Arabidopsis thaliana PRA1D, PRA1 family protein D

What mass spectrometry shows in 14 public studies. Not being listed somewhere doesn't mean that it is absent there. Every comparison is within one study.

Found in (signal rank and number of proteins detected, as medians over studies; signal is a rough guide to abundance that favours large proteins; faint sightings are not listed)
  root	rank 2600 of 7600 (3 studies, 1900 to 3200)
  whole plant	rank 2500 of 6500 (3 studies, 1500 to 6100)
  seed	rank 2800 of 7800 (1 study)
  rosette	rank 2900 of 4600 (2 studies, 2600 to 3200)
  seedling	rank 3600 of 5400 (3 studies, 2800 to 4000)

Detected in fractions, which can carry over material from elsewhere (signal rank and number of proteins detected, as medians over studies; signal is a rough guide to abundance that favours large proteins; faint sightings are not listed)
  seed, monosomes	rank 390 of 6300 (1 study)
  cultured cells, clathrin-coated vesicles	rank 440 of 3400 (1 study)
  seed, polysomes	rank 1400 of 6400 (1 study)

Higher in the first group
  pNHP2 line vs wild type, in leaves of 28-day-old Arabidopsis thaliana plants: 1.9-fold (n=3)
  nitrogen starvation vs control with nitrogen, in atg5 knockout, in Arabidopsis thaliana plants: 2.1-fold (n=4)
  nitrogen starvation vs control with nitrogen, in atg7 knockout, in Arabidopsis thaliana plants: 1.8-fold (n=4)